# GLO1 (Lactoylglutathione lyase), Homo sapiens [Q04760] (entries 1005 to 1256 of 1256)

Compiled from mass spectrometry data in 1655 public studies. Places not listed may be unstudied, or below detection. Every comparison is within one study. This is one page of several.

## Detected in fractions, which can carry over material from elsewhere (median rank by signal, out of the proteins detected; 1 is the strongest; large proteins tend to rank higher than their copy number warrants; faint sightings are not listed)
- mesenchymal stromal cells, extracellular vesicles  rank 460 of 2200 (1 study)
- aorta, whole extract  rank 440 of 2000 (1 study)
- substantia nigra, neuromelanin granules  rank 420 of 1800 (1 study)
- RPE1 cells, DNA-protein cross-links  rank 470 of 2200 (1 study)
- JEG-3 cells, extracellular vesicles  rank 410 of 1600 (1 study)
- JEG-3 cells, extracellular vesicles (Homo sapiens with Zika virus)  rank 410 of 1600 (1 study)
- cerebral cortex, synaptoneurosomes  rank 750 of 5400 (1 study)
- virions (Human betaherpesvirus 5 with Homo sapiens)  rank 540 of 2800 (1 study)
- MDA-MB-468 cells, culture medium  rank 510 of 2400 (1 study)
- Huh7 cells, culture medium  rank 390 of 1400 (1 study)
- SH-SY5Y cells, plasma membrane  rank 710 of 4600 (1 study)
- blood plasma, depleted of abundant proteins  rank 660 of 3900 (2 studies, 470 to 850)
- MCF10A cells, extracellular vesicles  rank 420 of 1500 (2 studies, 280 to 550)
- colorectal cancer cell lines, culture medium  rank 680 of 4100 (1 study)
- skin, cellular extract  rank 410 of 1500 (1 study)
- ascites, extracellular vesicles  rank 580 of 2900 (1 study)
- HCT116 cells, nucleus  rank 640 of 3500 (1 study)
- urine, extracellular vesicles  rank 500 of 2200 (4 studies, 100 to 730)
- NCI-H2081 cells, culture medium  rank 410 of 1400 (1 study)
- HCT116 cells, cytoplasm  rank 590 of 3000 (2 studies, 480 to 700)
- neuroblastoma xenograft, plasma membrane  rank 730 of 4300 (1 study)
- PLB-985 cells, extracellular vesicles  rank 440 of 1500 (1 study)
- pancreatic cancer cell lines, cell surface  rank 680 of 3600 (1 study)
- SK-N-BE(2)-C cells, plasma membrane  rank 800 of 4900 (1 study)
- HEK293T cells, mitochondria  rank 610 of 2800 (2 studies, 500 to 720)
- KM12L4a cells, culture medium  rank 600 of 2700 (1 study)
- PLB-985 cells, extracellular vesicles (Homo sapiens with Aspergillus fumigatus)  rank 460 of 1500 (1 study)
- DOK cells, migrasomes  rank 560 of 2300 (1 study)
- adipocytes, culture medium  rank 470 of 1600 (1 study)
- kidney organoids, cellular fraction  rank 760 of 4100 (1 study)
- U2OS cells, microtubule-enriched residue  rank 640 of 2800 (1 study)
- pancreatic stellate cells, culture medium  rank 560 of 2100 (1 study)
- 16HBE14o- cells, microvesicles (Homo sapiens with Mycobacteroides abscessus)  rank 820 of 4500 (1 study)
- T128 cells, cell surface  rank 640 of 2800 (1 study)
- ASC52telo cells, extracellular vesicles  rank 750 of 3700 (1 study)
- 16HBE14o- cells, microvesicles  rank 770 of 3800 (1 study)
- cancer-associated fibroblasts, culture medium  rank 820 of 4100 (1 study)
- NB-EBC1 cells, plasma membrane  rank 910 of 5000 (1 study)
- HEK293 cells, mitochondria  rank 760 of 3400 (5 studies, 590 to 1700)
- trophectoderm stem cells, extracellular vesicles  rank 650 of 2300 (1 study)
- HEK293T cells, FUS droplets  rank 670 of 2400 (1 study)
- HT-29 cells, extracellular vesicles  rank 670 of 2300 (1 study)
- NGP cells, plasma membrane  rank 1000 of 5500 (1 study)
- naive pluripotent stem cells, chromatin  rank 1100 of 5600 (1 study)
- BLaER1 cells, chromatin  rank 980 of 4800 (1 study)
- SU-DHL-5 cells, chromatin  rank 830 of 3400 (1 study)
- angular gyrus, Sarkosyl-soluble fraction  rank 910 of 4000 (1 study)
- HCT116 cells, membranes  rank 880 of 3800 (1 study)
- MM.1S cells, cell surface  rank 780 of 2900 (1 study)
- amniotic fluid, extracellular vesicles  rank 930 of 4100 (2 studies, 560 to 1300)
- fetal cortex cerebroids, soluble ECM fraction  rank 770 of 2800 (1 study)
- fibroblasts, mitochondria-enriched membranes  rank 830 of 3100 (1 study)
- H1299 cells, nuclear inclusions  rank 890 of 3300 (1 study)
- SK-N-AS cells, plasma membrane  rank 1000 of 4400 (1 study)
- NLF cells, plasma membrane  rank 1000 of 4300 (1 study)
- K562 cells, lysosomal insoluble fraction  rank 950 of 3600 (1 study)
- metastatic melanoma tissue, extracellular vesicles  rank 1300 of 6000 (1 study)
- MDA-MB-231 cells, membranes  rank 1100 of 4300 (1 study)
- kidney organoids, extracellular matrix  rank 1000 of 3500 (1 study)
- IMR-5 cells, plasma membrane  rank 1200 of 4500 (1 study)
- A549 cells, late endosomes (Homo sapiens with Influenza A virus)  rank 1600 of 7200 (1 study)
- IMR-90 cells, insoluble fraction  rank 1600 of 7300 (1 study)
- NBL-S cells, plasma membrane  rank 1400 of 4800 (1 study)
- K562 cells, NP-40-soluble fraction  rank 1600 of 5400 (1 study)
- A549 cells, early endosomes (Homo sapiens with Influenza A virus)  rank 1800 of 7400 (1 study)

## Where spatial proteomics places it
- cytosol  U2OS cells, Flp-In 293 cells, HFFF2 cells, HEK293 cells, SGBS adipocytes, SGBS preadipocytes, THP-1 cells, iNeurons, HaCaT cells, CFBE41o- cells, A549 cells

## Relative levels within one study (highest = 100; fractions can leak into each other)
- autonomic ganglia cancer cell lines 100, haematopoietic and lymphoid cancer cell lines 92, soft tissue cancer cell lines 79, prostate cancer cell lines 77, down to thyroid cancer cells 39
- RERF-LC-KJ cells 100, ABC-1 cells 90, PC-3 cells 23
- HCC1569 cells 100, LCC2 cells 85, MCF7 cells 83, SK-BR-3 cells 74, down to HCC1937 cells 54
- neural progenitor cells 100, induced pluripotent stem cells 79, cortical neurons 46
- hepatocytes 100, liver sinusoidal endothelial cells 59, Kupffer cells 30, hepatic stellate cells 18
- ECRF24 cells 100, Caki-2 cells 73, Caki-1 cells 64, ACHN cells 56, down to A-498 cells 45
- dermis 100, epidermis 32, subcutis 29, stratum corneum 17
- U-937 cells 100, OCI-AML3 cells 31, THP-1 cells 29, OCI-AML2 cells 28, down to Mono-Mac-6 cells 7
- SH-4 cells 100, SK-MEL-1 cells 79, G-361 cells 78, A375 cells 46, down to SK-MEL-3 cells 36
- TALL-104 cells 100, ALL-PO cells 83, NALL-1 cells 76, RPMI-8402 cells 72, down to TANOUE cells 42
- COR-L24 cells 100, KYSE-270 cells 43, TT cells 40, SU.86.86 cells 35
- MIA PaCa-2 cells 100, PL45 cells 53, AsPC-1 cells 15, Hs 766T cells 13
- MKN cells 100, HFE cells 57, NUGC cells 47
- fractions of trophectoderm stem cells: extracellular vesicles 100, whole 85
- HEK293T cells 100, SK-N-AS cells 59, CAL-33 cells 40, Jurkat cells 40
- adipocytes 100, white adipose tissue 54, stromal vascular fraction 31
- U2OS cells 100, HEK293T cells 59, HCT116 cells 48, RPE1 cells 44
- SNU-387 cells 100, SNU-182 cells 94, HLE cells 88, PLC/PRF/5 cells 86, down to HuH-6 cells 40
- NCI-H1975 cells 100, SK-MEL-147 cells 94, NCI-H2030 cells 85, K562 cells 75, down to Jurkat cells 38
- SW1990 cells 100, MIA PaCa-2 cells 84, Panc 10.05 cells 67, HPAC cells 57, down to AsPC-1 cells 22
- LNCaP cells 100, RKO cells 91, HepG2 cells 71, K562 cells 56, down to A549 cells 18
- SNU-387 cells 100, SNU-182 cells 95, HLE cells 90, PLC/PRF/5 cells 87, down to Huh-6 cells 41
- NCI-H23 cells culture medium 100, NCI-H1975 cells culture medium 37, NCI-H1437 cells culture medium 32
- fractions of neural stem cells: cytosol 100, whole 98, nucleus 30
- K562 cells 100, NOMO-1 cells 62, MOLM-16 cells 26
- MDA-MB-231 cells 100, BT-549 cells 78, MCF10A cells 48
- fractions of HEK293T cells: whole 100, microsomes 73, SEC61b-positive ER membrane vesicles 49
- fractions of aorta: whole extract 100, anion exchange late peak 26, heparin cation exchange peak 22
- fractions of MDA-MB-231 cells: large extracellular vesicles 100, blebbisomes 78, motile vesicles 66, small extracellular vesicles 30

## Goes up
- PeS-9 (4 µM, 48 h) vs DMSO vehicle, in human 22Rv1 prostate cancer cells: 1.8× (n=3)
- 22Rv1 prostate cancer cells vs benign RWPE-1 cells, both in MEM, in human 22Rv1 prostate cancer cells vs human RWPE-1 benign prostate epithelial cells: 1.9× (n=3)
- 24 h after induction vs uninduced, both DMSO vehicle, in chromatin fraction of human BLaER1 cells: 1.8× (n=3)
- BT-549 triple-negative breast cancer cells vs non-tumorigenic MCF-10A cells, in human BT-549 breast cancer cells vs human MCF-10A breast epithelial cells: 1.7× (n=9)
- SARS-CoV-2 infection (24 h) vs mock, in human Calu-3 cells: 2.8× (n=3)
- hESC-macrophage engraftment vs no macrophages, day 3, in engineered cardiac microtissues from human embryonic stem cell-derived cardiomyocytes and fibroblasts: 1.9× (n=7)
- day 43 vs day 0 of differentiation, in human cerebral organoids derived from stem cells: 1.3× (n=4)
- day 70 vs day 0 of differentiation, in human cerebral organoids derived from stem cells: 1.5× (n=4)
- day 120 vs day 0 of differentiation, in human cerebral organoids derived from stem cells: 1.4× (n=4)
- subarachnoid hemorrhage vs control, in cerebrospinal fluid from human patients: 2× (n=4)
- 5 µM FRB56 vs untreated, in patient-derived GNS166 glioma stem cells cultured as adherent neural stem cell cultures: 1.7× (n=4)
- COX6B1 knockout vs wild type, in human HEK293 cells: 1.7× (n=3)
- TSPAN2 overexpression vs CD63 overexpression, in extracellular vesicles from human HEK-293T cells: 1.6× (n=3)
- HNF4A DNA-binding domain deletion vs wild type, at day 16, in immature hepatocytes (day 16 of differentiation) derived from human embryonic stem cells: 1.7× (n=4)
- venetoclax-azacitidine resistant subline vs parental, in human HL-60 acute myeloid leukemia cells: 2.2× (n=4)
- sodium butyrate (0.5 mM, 5 days) vs undifferentiated, in human HL-60 clone 15 cells: 1.7× (n=4)
- sodium butyrate plus IL-5 (5 days) vs undifferentiated, in human HL-60 clone 15 cells: 2.4× (n=4)
- replicative senescent vs proliferative, both ATP-supplemented, in NP-40-insoluble fraction of human IMR90 lung fibroblasts: 1.6× (n=4)
- day 1 vs day 0 of neuronal differentiation, in H9 human embryonic stem cells differentiating into induced neurons by NGN2 induction: 1.5× (n=2)
- day 2 vs day 0 of neuronal differentiation, in H9 human embryonic stem cells differentiating into induced neurons by NGN2 induction: 2.1× (n=2)
- day 4 vs day 0 of neuronal differentiation, in H9 human embryonic stem cells differentiating into induced neurons by NGN2 induction: 1.7× (n=2)
- day 6 vs day 0 of neuronal differentiation, in H9 human embryonic stem cells differentiating into induced neurons by NGN2 induction: 1.4× (n=2); this study has 6 more such comparisons
- day 3 vs day 0 of doxycycline-induced NGN3 differentiation, in human NGN3-inducible iPSC-derived neurons (NGN3m line) differentiated in culture: 1.5× (n=3)
- day 4 of differentiation vs day 0 iPSCs, in human Ff-I01 iPSCs differentiated into hepatocyte-like cells in 2D culture: 1.5× (n=2)
- ATP6V1E1 knockdown vs non-targeting control, in lysosomes isolated by Lyso-IP from human K562 CRISPRi cells (total lysosomal extract): 1.7× (n=3)
- day 34 vs day 22 of differentiation, in kidney organoids differentiated from human induced pluripotent stem cells: 1.8× (n=3)
- RUNX1 depletion vs control, in RNA-crosslinked protein interphase (OOPS) from human KU812 cells: 1.5× (n=3)
- hepatocellular carcinoma vs intrahepatic cholangiocarcinoma on normal liver, in fresh-frozen tumour tissue from patients with liver or bile duct cancers: 2.8× (n=6)
- CL1-5 cell line vs CL1-0 cell line, in membrane proteins from human lung adenocarcinoma cell lines: quantified only in CL1-5 (n=3)
- co-culture with neural progenitor cells vs spheroids alone, in human MCF-7 breast cancer cells FACS-sorted from 3D spheroids: 2.2× (n=4)
- tamoxifen-resistant (TAMR) vs parental, both serum-starved and unstimulated, in human MCF7 breast cancer cells: 5.1× (n=3)
- long-term estrogen-deprived (LTED) cells in their own estrogen-free medium vs parental cells in normal medium, in human MCF7 breast cancer cells: 1.6× (n=3)
- tamoxifen-resistant (TAMR) cells with 4-hydroxytamoxifen vs parental cells in normal medium, in human MCF7 breast cancer cells: 4.3× (n=3)
- NEDD4 siRNA knockdown vs control siRNA, in human MDA-MB-231 breast cancer cells: 1.4× (n=3)
- MDA-MB-231 triple-negative breast cancer cells vs non-tumorigenic MCF-10A cells, in human MDA-MB-231 breast cancer cells vs human MCF-10A breast epithelial cells: 2.1× (n=9)
- radioresistant OE33R vs parental radiosensitive OE33P, in human OE33 oesophageal adenocarcinoma cells: 1.5× (n=4)
- 5 uM brequinar (7 days) vs DMSO, in human PaTu-8902 pancreatic cancer cells: 1.8× (n=3)
- prostate cancer (all five grades pooled) vs benign prostatic hyperplasia, in prostate tissue from men after radical prostatectomy: 2.6× (n=5)
- FT671 vs DMSO, undifferentiated, in human SH-SY5Y neuroblastoma cells: 1.6× (n=3)
- synovial sarcoma vs undifferentiated pleomorphic sarcoma, in formalin-fixed paraffin-embedded soft tissue sarcoma tumours from patients: 2× (n=8)
- postoperative leakage vs no leakage, day 1 after surgery, in postoperative abdominal drain fluid from patients after pancreatic surgery: 1.8× (n=14)
- postoperative leakage vs no leakage, day 3 after surgery, in postoperative abdominal drain fluid from patients after pancreatic surgery: 1.6× (n=14)
- semantic dementia vs non-demented controls, in laser-microdissected grey matter of temporal cortex from human post-mortem brain: 2× (n=22)
- early-onset Alzheimer's disease vs age-matched cognitively unimpaired younger controls, in post-mortem middle temporal lobe grey matter from human donors: 3.2× (n=11)
- TNF plus cycloheximide (4 h) vs before treatment, in culture supernatant of human THP-1 cells: 4.8× (n=4)

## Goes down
- dBET6-resistant vs parental, in human A1847 ovarian cancer cells: 1.9× (n=4)
- osteogenic induction for 14 days vs growth medium (day 0), mock control cells, in human ASC/TERT1 adipose-derived mesenchymal stem cells carrying an empty vector: 1.8× (n=3)
- EBV infection (4 days) vs uninfected, in primary B cells isolated from human peripheral blood and cultured: 1.4× (n=3)
- EBV infection (7 days) vs uninfected, in primary B cells isolated from human peripheral blood and cultured: 1.4× (n=3)
- EBV infection (14 days) vs uninfected, in primary B cells isolated from human peripheral blood and cultured: 1.4× (n=3)
- EBV infection (28 days) vs uninfected, in primary B cells isolated from human peripheral blood and cultured: 1.6× (n=3)
- paraquat (100 µM, 24 h) vs untreated, in primary human brain microvascular endothelial cells: 1.9× (n=3)
- high-grade (degraded) vs low-grade (intact) cartilage from the same patients, in chondrocytes freshly isolated from knee cartilage of people with osteoarthritis: 1.3× (n=68)
- 96 h after BCR stimulation vs before stimulation, in primary chronic lymphocytic leukemia B cells from peripheral blood of patients, cultured ex vivo: 2× (n=6)
- neurons vs neural progenitor cells, in cortical neurons differentiated from human induced pluripotent stem cells vs neural progenitor cells differentiated from human induced pluripotent stem cells: 2.2× (n=6)
- cPDS vs untreated, in human HEK293T cells: 1.9× (n=5)
- MG132 (from 2 h after infection) vs no MG132, in vaccinia virus infection at 12 h, in human HFFF-TERT fibroblasts: 1.6× (n=3)
- PHLDA1 silencing vs control shRNA, in human IMR-32 neuroblastoma cells stably transduced with shRNA lentivirus: 1.8× (n=5)
- Ngn2-induced neurons (18 days) vs hiPSCs, in human hiPSC-derived Ngn2-induced neurons vs human hiPSCs: 2.9× (n=2)
- aneurysm tissue without thrombus vs control aorta, in infrarenal abdominal aorta tissue from human adults: 2× (n=5)
- lesional psoriasis skin vs healthy control skin, in laser-microdissected inner epidermis (excluding stratum corneum) of human skin biopsies: 1.7× (n=8)
- day 5 vs day 3 of doxycycline-induced NGN3 differentiation, in human NGN3-inducible iPSC-derived neurons (NGN3m line) differentiated in culture: 1.9× (n=3)
- day 7 of differentiation vs day 0 iPSCs, in human Ff-I01 iPSCs differentiated into hepatocyte-like cells in 2D culture: 1.6× (n=3)
- day 9 of differentiation vs day 0 iPSCs, in human Ff-I01 iPSCs differentiated into hepatocyte-like cells in 2D culture: 1.7× (n=3)
- day 11 of differentiation vs day 0 iPSCs, in human Ff-I01 iPSCs differentiated into hepatocyte-like cells in 2D culture: 2.5× (n=3)
- day 13 of differentiation vs day 0 iPSCs, in human Ff-I01 iPSCs differentiated into hepatocyte-like cells in 2D culture: 3.1× (n=3); this study has 2 more such comparisons
- chronic BRAF-inhibitor resistant vs parental, both DMSO-treated, in human K029A melanoma cells: 2.7× (n=3)
- hepatocellular carcinoma tumor vs adjacent non-tumor tissue, in liver tissue from patients with hepatocellular carcinoma: 1.6× (n=124)
- hepatocellular carcinoma tumor vs adjacent non-tumorous liver, in immune cell-depleted cell pellets (tumor, hepatocyte and stromal cells) from liver tissue of patients with hepatocellular carcinoma: 1.6× (n=29)
- severe alcohol-related hepatitis vs healthy liver, in RIPA-soluble protein fraction of human liver tissue: 1.9× (n=11)
- alcohol-related cirrhosis vs healthy liver, in RIPA-soluble protein fraction of human liver tissue: 1.6× (n=11)
- MALAT1 knockdown vs negative control, in human LM3 hepatocellular carcinoma cells: 1.7× (n=3)
- apalutamide-resistant vs parental, in human LNCaP prostate cancer cells grown in 2D culture: 2.3× (n=3)
- apalutamide-resistant vs parental, in human LNCaP prostate cancer cells grown as 3D organoids in matrix: 1.6× (n=4)
- co-culture with MDA-MB-231 cells (24 h, Transwell) vs culture alone, in human MCF7 breast cancer cells: 1.4× (n=3)
- wild-type COX4I1 cDNA vs empty vector, in mitochondria isolated from COX4I1-knockout human MOLM-13 leukemia cells: 1.4× (n=3)
- aged vs young, no neurological disease, in prefrontal cortex grey matter (Brodmann area 9) of adult men: 12× (n=12)
- day 8 vs day 0 of neuronal induction, 3D culture, in human ReNcell neural stem cells differentiated into neurons: 1.4× (n=2)
- day 18 vs day 0 of neuronal induction, 3D culture, in human ReNcell neural stem cells differentiated into neurons: 1.6× (n=2)
- fixed for 20 min (0.3) vs fresh, in single human RKO cells: 1.6× (n=17)
- 2 days after wounding vs 1 day after wounding, in full-thickness skin biopsies from leg wounds of healthy older adults: 1.7× (n=14)
- 7 days after wounding vs 1 day after wounding, in full-thickness skin biopsies from leg wounds of healthy older adults: 1.9× (n=14)
- 500 nM decitabine vs untreated, in human SKOV3-IP1 ovarian cancer cells: 2.3× (n=3)
- PMA-differentiated M0 macrophages vs undifferentiated THP-1 monocytes, in PMA-differentiated human THP-1 macrophages vs human THP-1 cells: 1.6× (n=3)
- squamous cell carcinoma vs basal cell carcinoma, in tumour interstitial fluid from human skin tumour biopsies: 1.5× (n=7)
- temozolomide for 6 days vs untreated, in human U251 glioblastoma cells under continuous temozolomide treatment: 1.6× (n=5)
- olaparib vs DMSO, both ARH3 knockout with 90 min H2O2, in chromatin fraction of human U2OS ARH3 knockout cells: 1.5× (n=4)
- TNF plus Smac mimetic plus IDN-6556 (7 h) vs untreated, in culture supernatant of human U937 cells: 2.4× (n=4)

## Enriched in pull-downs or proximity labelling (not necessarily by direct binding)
- FLAG-AK2 pull-down vs empty vector pull-down, both SDA crosslinked in cells, in anti-FLAG pull-downs from human 293 cells transfected with FLAG-AK2 vs anti-FLAG pull-downs from human 293 cells transfected with empty vector: 2.3× (n=3)
- FLAG-PLIN5 pull-down vs FLAG-β-Gal pull-down, in anti-FLAG pull-downs from human AC16 cardiomyocytes: 4.6× (n=3)
- APEX-KCNK3 pull-down vs YFP or empty-vector control, in streptavidin pull-downs of biotinylated proteins from human cells expressing APEX constructs: 2.5× (n=3)
- anti-RBPMS pull-down vs IgG control, in immunoprecipitates from human embryonic stem cells: quantified only in RBPMS IP (n=3)
- TOM20-miniTurbo BioID vs CPT1A-miniTurbo BioID control, in streptavidin pull-downs of biotinylated proteins from human HCT116 cells expressing endogenous miniTurbo fusions: 2.3× (n=2)
- PP1alpha pull-down vs GFP alone, in Strep-Tactin pull-downs from human HEK293 Flp-In T-REx cells stably expressing Strep-HA tagged bait proteins: 2.2× (n=3)
- TurboID-SCAPER pull-down vs untagged cells, both with combretastatin A4, in streptavidin pull-downs of biotinylated proteins from human Flp-In T-REx HEK293 cells: quantified only in SCAPER CA4 (n=2)
- alkyne probe ABP816 pull-down vs DMSO, in streptavidin pull-downs of probe-labelled HEK293 cell lysate: 3.4× (n=3)
- HA-miniTurboID-DPP9 pull-down vs DPP9 knockout cells without bait, in streptavidin pull-downs of biotinylated proteins from human HEK293 DPP9 knockout Flp-In T-REx cells: quantified only in mTB-DPP9 bait (n=3)
- HA-miniTurboID-DPP9 S730A pull-down vs cells without bait, both with thapsigargin, in streptavidin pull-downs of biotinylated proteins from human HEK293 DPP9 knockout Flp-In T-REx cells: 11× (n=2)
- hydroxylamine-treated (S-palmitoylated protein enrichment) vs no hydroxylamine control, in acyl-biotin exchange streptavidin pull-downs from human HEK293 cells: 6× (n=4)
- Ap3A photoaffinity probe with UV vs beads only, in streptavidin pull-downs from human HEK293T cell lysate: 700× (n=3)
- Ap3A photoaffinity probe vs control compound con-1, in streptavidin pull-downs from human HEK293T cell lysate: 560× (n=3)
- Ap3A photoaffinity probe with UV vs without UV, in streptavidin pull-downs from human HEK293T cell lysate: 350× (n=3)
- GFP-TRIB2 pull-down vs GFP alone, in anti-GFP pull-downs from human HEK293T cells transiently expressing GFP-fusion proteins: 3.3× (n=3)
- biotinylated glycoproteins vs non-biotinylated background, parental cells, in cell surface of human 293T cells: 41× (n=4)
- APEX2-HspB2 with equimolar HspB3 vs APEX2-NLS control, in streptavidin pull-downs of biotinylated proteins from human HEK293T cells: 4.1× (n=2)
- nucleosome pull-down vs empty beads, in streptavidin-bead pull-downs from human HEK293T cell lysate: 15× (n=3)
- chromatosome (unmodified H1.2) pull-down vs empty beads, in streptavidin-bead pull-downs from human HEK293T cell lysate: 12× (n=3)
- GFP-SPP anti-GFP pull-down vs GFP alone anti-GFP pull-down, in immunoprecipitates from human HEK293T cells: quantified only in anti-GFP, GFP-SPP (n=3)
- BioID2-LRRK2 pull-down vs BioID2 tag alone, in BioID2 streptavidin pull-downs from human HEK293T cells: 3.1× (n=9)
- Flag-p62 pull-down vs empty vector pull-down, in anti-Flag pull-downs from human HEK293T cells: 9.3× (n=3)
- AKAP2 pull-down vs empty vector pull-down, in Strep-Tactin pull-downs from human HEK293T cells: 2.3× (n=3)
- WEL028 (1 µM, 48 h) probe pull-down vs DMSO vehicle, FES S700C knock-in, in WEL028 probe streptavidin pull-downs from human HL-60 cells differentiated towards macrophages with PMA (16 nM, 48 h): quantified only in S700C WEL028 (n=3)
- Kv1.3-TurboID fusion pull-down vs non-TurboID control pull-down, in streptavidin pull-downs of biotinylated proteins from human Jurkat T cells: quantified only in Kv1.3-TurboID (n=3)
- TurboID-PML wild type vs TurboID alone, in streptavidin pull-downs from human U2OS cell lines stably expressing TurboID constructs: quantified only in PML WT (n=3)
- FRS2-APEX2 pull-down vs FRS2-mNeonGreen no-APEX control, in serum-free medium, in streptavidin pull-downs of biotin-phenol-labeled proteins from human UW228 medulloblastoma cells expressing FRS2 fusions: 2.3× (n=3)

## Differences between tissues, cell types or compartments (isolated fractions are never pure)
- primary adipocytes vs stromal vascular fraction, in Homo sapiens: 2.3× higher (n=7)
- anion exchange late peak vs protein extract, in guanidine-HCl extracts of thoracic aortic aneurysm tissue from patients: 3.8× lower (n=4)
- heparin cation exchange peak vs protein extract, in guanidine-HCl extracts of thoracic aortic aneurysm tissue from patients: 4.5× lower (n=4)
- EV-rich SEC fraction vs bulk protein SEC fraction, in Homo sapiens ascites: 4.7× higher (n=12)
- density fraction 4 (endo-lysosomal-enriched EVs) vs fraction 1 (plasma membrane-enriched EVs), in extracellular vesicles isolated by density gradient from postmortem brain tissue of individuals with Alzheimer's disease: 2.5× lower (n=8)
- density fraction 7 (mitochondria-enriched EVs) vs fraction 4 (endo-lysosomal-enriched EVs), in extracellular vesicles isolated by density gradient from postmortem brain tissue of individuals with Alzheimer's disease: 1.8× lower (n=8)
- density fraction 8 vs fraction 1, in extracellular vesicles isolated by density gradient from postmortem brain tissue of individuals with Alzheimer's disease: 4× lower (n=5)
- P1 subpopulation vs unfractionated bulk sEVs, in Homo sapiens cardiac progenitor cells extracellular vesicles: 2.6× higher (n=4)
- P1 vs P2 subpopulation, in small extracellular vesicles from human cardiac progenitor cell cultures, SEC-separated: 2.3× higher (n=4)
- nucleus vs cytosol, resting cells, in Homo sapiens CD4+ T cells: 3.5× lower (n=3)
- membrane/organelle fraction vs cytosol, resting cells, in Homo sapiens CD4+ T cells: 3× lower (n=3)
- CD8+ T cells vs B cells, in Homo sapiens: 1.8× lower (n=4)
- isolated cerebral vessels vs bulk cortical tissue, in cortical brain tissue of healthy adult humans: 11× lower (n=4)
- nucleus vs cytoplasm in mock-infected cells, in Homo sapiens cultured cells: 4.8× lower (n=4)
- supermeres vs extracellular vesicle pellet, 2D culture, in conditioned medium of human DiFi colorectal cancer cells: quantified only in Supermere 2D (n=3)
- embryonic stem cells vs foreskin fibroblasts, in Homo sapiens: 1.6× higher (n=3)
- fibroblasts vs embryonic stem cells, in Homo sapiens: 3.2× lower (n=3)
- foreskin fibroblasts vs HS980 embryonic stem cells, in Homo sapiens: 1.3× lower (n=3)
- nuclear vs cytoplasmic fraction, mock-infected, in Homo sapiens foreskin fibroblasts: 10× lower (n=3)
- tumor cell regions vs cancer-associated fibroblast regions, in Homo sapiens: 1.6× lower (n=3)
- nuclear fraction vs cytoplasmic fraction, in Homo sapiens HEK293F cells: 14× lower (n=4)
- hepatic stellate cells vs hepatocytes, in Homo sapiens: 4.7× lower (n=3)
- Huh-7 Lunet hepatoma cells vs HEK293 cells, in Homo sapiens: 1.8× lower (n=4)
- hiPS cells vs HEK293 cells, both carrying inducible KRAB-dCas9, in Homo sapiens: 2.3× lower (n=3)
- MoVes vs small EVs, in extracellular vesicles from human MDA-MB-231 breast cancer cells: 2.2× higher (n=3)
- nucleus vs whole cell input, in human neural stem cells: 2.8× lower (n=4)
- nucleus vs cytosol, in human neural stem cells: 3.3× lower (n=4)
- hSYN1::dTomato+ neurons vs SOX2::EGFP+ progenitors at day 40, in Homo sapiens: 1.5× lower (n=3)
- hSYN1::dTomato+ neurons vs SOX2::EGFP+ progenitors at day 60, in Homo sapiens: 1.4× lower (n=3)
- hSYN1::dTomato+ neurons vs SOX2::EGFP+ progenitors at day 90, in Homo sapiens: 1.3× lower (n=3)
- stroma vs tumor epithelium, in Homo sapiens: 1.7× higher (n=15)
- PC3 vs 22RV1 cells, both vehicle controls in full medium, in Homo sapiens: 2.8× lower (n=2)
- red blood cells vs dermal interstitial fluid, in Homo sapiens: 4.4× higher (n=5)
- RKO cells vs iPSCs, in Homo sapiens: 1.3× lower (n=3)
- small extracellular vesicles vs cell lysate, in human SW480 colorectal cancer cells: 1.6× higher (n=3)
- large extracellular vesicles vs cell lysate, in human SW480 colorectal cancer cells: 1.7× higher (n=3)
- large extracellular vesicles vs cell lysate, in human SW620 colorectal cancer cells: 1.8× higher (n=3)
- U-937 cells vs Jurkat cells, in Homo sapiens: 4.3× higher (n=3, technical repeats)

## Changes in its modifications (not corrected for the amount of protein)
- K148 acetylation (Q04760): HDAC3 knockout with catalytically inactive HDAC3 vs wild type, in human HAP1 cells: 1.4× lower (n=3)
- K151 acetylation (Q04760): HDAC3 knockout with catalytically inactive HDAC3 vs wild type, in human HAP1 cells: 1.7× lower (n=3)
- K151 acetylation (Q04760): KANSL2 knockout vs wild type, in human JJN3 multiple myeloma cells: 1.4× lower (n=4)
- K60 acetylation (Q04760): HDAC3 knockout with catalytically inactive HDAC3 vs wild type, in human HAP1 cells: 1.4× lower (n=3)